**Proliferation and apoptosis adaptor protein 15 (PEA15), Chlorocebus sabaeus**

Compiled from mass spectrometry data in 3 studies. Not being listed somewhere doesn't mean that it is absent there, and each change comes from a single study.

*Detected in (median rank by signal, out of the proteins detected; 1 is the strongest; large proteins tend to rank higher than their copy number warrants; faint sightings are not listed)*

• Vero E6 cells (Chlorocebus sabaeus with Severe acute respiratory syndrome coronavirus 2)  no. 1000 of 5200 (2 studies, 300 to 1800)
• Vero E6 cells  no. 1400 of 5100 (2 studies, 310 to 2500)
• COS-7 cells  no. 1900 of 7900 (1 study)